Title: Rattus norvegicus Celf2 (CUGBP Elav-like family member 2) [Q792H5]

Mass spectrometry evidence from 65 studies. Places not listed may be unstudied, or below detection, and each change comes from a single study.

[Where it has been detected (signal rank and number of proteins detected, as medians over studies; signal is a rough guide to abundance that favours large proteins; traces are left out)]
thymus | no. 380 of 3800 (1 study)
cortical neurons | no. 460 of 3300 (2 studies, 440 to 480)
visual cortex | no. 370 of 1900 (1 study)
nucleus accumbens | no. 620 of 4600 (1 study)
frontal cortex | no. 760 of 5800 (2 studies, 690 to 820)
medial amygdala | no. 890 of 4500 (1 study)
spleen | no. 700 of 2600 (1 study)
NR8383 cells | no. 900 of 3700 (2 studies, 670 to 1100)
medial prefrontal cortex | no. 1000 of 4500 (1 study)
lateral septum | no. 960 of 3800 (1 study)
hippocampus | no. 1100 of 4200 (10 studies, middle half 940 to 1300)
INS-1E cells | no. 2000 of 10000 (1 study)
atrial cardiomyocytes | no. 1300 of 4400 (1 study)
INS-1 cells | no. 1500 of 5000 (1 study)
brain | no. 1200 of 3200 (9 studies, middle half 900 to 1800)
ovary | no. 1100 of 2400 (1 study)
NR8383 macrophages | no. 800 of 1300 (1 study)
neocortex | no. 1300 of 3300 (1 study)
lung | no. 1700 of 5100 (3 studies, 1400 to 1700)
heart ventricle | no. 1100 of 2100 (1 study)
oligodendrocyte precursor cells | no. 1400 of 3400 (1 study)
INS-1 832/13 cells | no. 1500 of 3200 (1 study)
left atrium | no. 2000 of 5600 (1 study)
cardiomyocytes | no. 2000 of 5500 (1 study)
right atrium | no. 2100 of 5700 (1 study)
astrocytes | no. 1800 of 3700 (1 study)
right ventricle | no. 2200 of 5300 (1 study)
cerebellum molecular layer | no. 2200 of 5100 (1 study)
testis | no. 1700 of 2900 (3 studies, 1600 to 2400)
heart | no. 2100 of 4400 (7 studies, 510 to 2500)
cardiomyocyte-neuron co-culture | no. 1600 of 2500 (1 study)
bone marrow mesenchymal stromal cells | no. 2800 of 7300 (1 study)
skeletal muscle | no. 2000 of 3400 (1 study)
spinal cord | no. 2300 of 4900 (3 studies, 1200 to 3600)
left ventricle | no. 2500 of 5400 (1 study)
heart left ventricle | no. 2200 of 3600 (2 studies, 2200 to 2300)
cerebellar white matter | no. 2700 of 4900 (1 study)
neurointermediate lobe of pituitary | no. 3500 of 7400 (2 studies, 2800 to 4100)
trigeminal ganglion | no. 2800 of 4800 (1 study)
Sertoli cells | no. 2900 of 4400 (1 study)
kidney | no. 4200 of 6500 (2 studies, 3500 to 4900)
primitive heart tube | no. 4500 of 7100 (1 study)

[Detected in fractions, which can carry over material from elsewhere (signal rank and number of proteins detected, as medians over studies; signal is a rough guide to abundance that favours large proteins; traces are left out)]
forebrain, nucleus | no. 200 of 850 (1 study)
cultured neurons, membranes | no. 470 of 2300 (1 study)
INS-1E cells, membranes | no. 1400 of 9300 (1 study)
frontal cortex, synaptosomes | no. 1200 of 6700 (1 study)
INS-1E cells, nucleus | no. 1600 of 9300 (1 study)

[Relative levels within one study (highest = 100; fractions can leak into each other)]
brain 100, spleen 98, lung 31, skeletal muscle 29, down to kidney 6
lung 100, skeletal muscle 75, testis 62, kidney 30
microvascular fragment spheroids 100, angiotumoroids 49
fractions of INS-1E cells: nucleus 100, membranes 96, whole 69, cytoplasm 13

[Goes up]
angiotumoroid (tumor cells plus microvascular fragments) vs tumor cell spheroid — angiotumoroids of primary rat breast tumor cells co-cultured with adipose-derived microvascular fragments in low-attachment culture vs spheroids of primary rat breast tumor cells grown in low-attachment culture — quantified only in Angiotumoroid (n=4)

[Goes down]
angiotumoroid (tumor cells plus microvascular fragments) vs microvascular fragment spheroid — angiotumoroids of primary rat breast tumor cells co-cultured with adipose-derived microvascular fragments in low-attachment culture vs spheroids of rat adipose-derived microvascular fragments grown in low-attachment culture — 2× (n=4)

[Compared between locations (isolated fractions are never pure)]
brain vs liver — Rattus norvegicus — quantified only in brain (n=3)
cytoplasm vs total lysate — Rattus norvegicus INS-1E cells — 7× lower (n=3)
kidney vs lung — Rattus norvegicus — 4.7× lower (n=8, technical repeats)
left atrium vs left ventricle — heart tissue of rats — 1.7× higher (n=3)
liver vs brain — Rattus norvegicus — 3.5× lower (n=8, technical repeats)
lung vs kidney — Rattus norvegicus — 3× higher (n=4)
leg muscle vs kidney — Rattus norvegicus — 2.6× higher (n=4)
testis vs kidney — Rattus norvegicus — 2.1× higher (n=4)